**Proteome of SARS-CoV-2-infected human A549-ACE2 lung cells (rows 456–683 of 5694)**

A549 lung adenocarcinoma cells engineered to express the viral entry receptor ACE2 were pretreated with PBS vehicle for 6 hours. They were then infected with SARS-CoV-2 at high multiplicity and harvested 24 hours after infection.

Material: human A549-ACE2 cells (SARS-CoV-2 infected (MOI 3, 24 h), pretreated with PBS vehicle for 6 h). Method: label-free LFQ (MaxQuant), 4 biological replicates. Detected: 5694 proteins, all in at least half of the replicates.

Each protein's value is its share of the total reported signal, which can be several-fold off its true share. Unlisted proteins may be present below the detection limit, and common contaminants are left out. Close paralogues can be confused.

MARCKS  390 ppm
EIF3K  390 ppm
TOMM20  390 ppm
CAPZA1  390 ppm
CAP1  390 ppm
MVP  390 ppm
CYB5A  390 ppm
EIF3D  390 ppm
CTPS1  390 ppm
RPS24  390 ppm
RAB1A  390 ppm
HNRNPR  390 ppm
SRSF1  390 ppm
CRYZ  390 ppm
EIF4A3  380 ppm
RBMX  380 ppm
PRKCSH  380 ppm
RPN2  380 ppm
STRAP  380 ppm
HUWE1  380 ppm
PLP2  380 ppm
VAT1  380 ppm
HSPH1  380 ppm
SSB  380 ppm
STAT1  380 ppm
FDPS  380 ppm
PTPRF  380 ppm
FBL  380 ppm
PSMD4  370 ppm
SLIRP  370 ppm
TNPO1  370 ppm
ARPC1B  370 ppm
SLC7A11  370 ppm
GTF2E2  370 ppm
PSMD7  370 ppm
ACTR1A  370 ppm
CAPZB  370 ppm
RAB5C  370 ppm
DPY30  370 ppm
CAST  370 ppm
IFT80  370 ppm
ARF1/ARF3  370 ppm
EIF3B  370 ppm
DST  370 ppm
ST13/ST13P5  370 ppm
HADHA  370 ppm
PSMB7  360 ppm
RAB6A  360 ppm
SNRPD1  360 ppm
PCBD1  360 ppm
PSME1  360 ppm
TXNDC5  360 ppm
CAPZA2  360 ppm
MTHFD1  360 ppm
VPS35  360 ppm
COX5A  360 ppm
9b from Severe acute respiratory syndrome coronavirus 2  360 ppm
UQCRC1  360 ppm
G3BP2  360 ppm
KHSRP  360 ppm
GLG1  360 ppm
RBL1  360 ppm
PRPS1  360 ppm
TRIM47  360 ppm
PDCD6IP  350 ppm
SMC2  350 ppm
RTN3  350 ppm
RAB11B  350 ppm
NPEPPS  350 ppm
CTDP1  350 ppm
EIF3A  350 ppm
DYNC1H1  350 ppm
PSMB5  350 ppm
TARS1  340 ppm
APMAP  340 ppm
RBBP4  340 ppm
PLIN3  340 ppm
EIF3L  340 ppm
SNRPD3  340 ppm
EIF6  340 ppm
PRKDC  340 ppm
SHMT2  340 ppm
PFAS  340 ppm
RPL36AL  340 ppm
PSMB1  340 ppm
GRHPR  340 ppm
MCM4  340 ppm
RPL36  340 ppm
ACTR3  340 ppm
SNRPA  340 ppm
AK2  330 ppm
RPL38  330 ppm
EIF4B  330 ppm
ELOC  330 ppm
SNRPD2  330 ppm
JPT2  330 ppm
PDXK  330 ppm
PYGB  330 ppm
DDX21  330 ppm
SF1  330 ppm
PAFAH1B2  330 ppm
EFHD2  330 ppm
U2AF2  330 ppm
NAP1L4  330 ppm
HMGCS1  330 ppm
TMEM205  330 ppm
PSMC1  330 ppm
BCAP31  330 ppm
HMGB3  330 ppm
DDX17  330 ppm
ARL6IP1  330 ppm
DUT  330 ppm
EIF3I  330 ppm
EIF4G1  330 ppm
APC  320 ppm
PSAT1  320 ppm
VPS29  320 ppm
HADHB  320 ppm
KPNA2  320 ppm
LGMN  320 ppm
TBCB  320 ppm
SERPINH1  320 ppm
HPRT1  320 ppm
HNRNPUL1  320 ppm
RPL35A  320 ppm
EIF2S1  320 ppm
PTMS  320 ppm
RTCB  320 ppm
EIF5  320 ppm
VPS13C  320 ppm
SNRPG/SNRPGP15  320 ppm
PLA2G4A  320 ppm
CORO1C  320 ppm
XPO1  320 ppm
MAP4  310 ppm
ATP2A2  310 ppm
RNH1  310 ppm
OTUB1  310 ppm
DDX1  310 ppm
CLPTM1  310 ppm
SRP9  310 ppm
MYL12B/MYL12A/MYL9  310 ppm
COPA  310 ppm
LTA4H  310 ppm
SOD2  310 ppm
ARL8B  310 ppm
CAPN1  300 ppm
FEN1  300 ppm
TBCA  300 ppm
EIF3G  300 ppm
ASPH  300 ppm
RUVBL1  300 ppm
AFDN  300 ppm
AKAP12  300 ppm
PGRMC1  300 ppm
IDH3B  300 ppm
ERH  300 ppm
PNP  300 ppm
SLC1A5  300 ppm
DDX6  300 ppm
EHD1  300 ppm
CASP8  300 ppm
ARF4  300 ppm
EIF3E  300 ppm
ADH5  300 ppm
PRPF19  290 ppm
KARS1  290 ppm
SUMO1  290 ppm
HSD17B10  290 ppm
AARS1  290 ppm
HSPA2  290 ppm
CYC1  290 ppm
ARPP19  290 ppm
IGF2BP1  290 ppm
HNRNPH3  290 ppm
SNU13  290 ppm
LACTB2  290 ppm
EIF3H  290 ppm
PSME3  290 ppm
DLD  290 ppm
CSNK2A1/CSNK2A3  290 ppm
LGALS3  290 ppm
NDUFAB1  290 ppm
ANP32E  290 ppm
COX6B1  290 ppm
UGP2  290 ppm
RPA1  290 ppm
SF3B1  290 ppm
LMAN1  290 ppm
CKAP4  290 ppm
TJP1  290 ppm
GCLC  280 ppm
RTRAF  280 ppm
SNRPC  280 ppm
MAPRE1  280 ppm
EIF3F  280 ppm
FTL  280 ppm
POR  280 ppm
PSMA3  280 ppm
RPS27L  280 ppm
PSMD11  280 ppm
DPP3  280 ppm
SEPTIN2  280 ppm
MCM5  280 ppm
AIMP1  280 ppm
ATP5PO  280 ppm
SNRNP70  280 ppm
PARP1  280 ppm
SSRP1  280 ppm
NASP  280 ppm
THRAP3  270 ppm
SFXN1  270 ppm
TSN  270 ppm
TMPO  270 ppm
SRSF4  270 ppm
PRMT1  270 ppm
PAICS  270 ppm
UQCRH/UQCRHL  270 ppm
TPD52L2  270 ppm
OLA1  270 ppm
PYGL  270 ppm
MFF  270 ppm
H1-5  270 ppm
EIF4H  270 ppm
RBM14  270 ppm
HDLBP  270 ppm
TGM2  270 ppm
PRPF8  270 ppm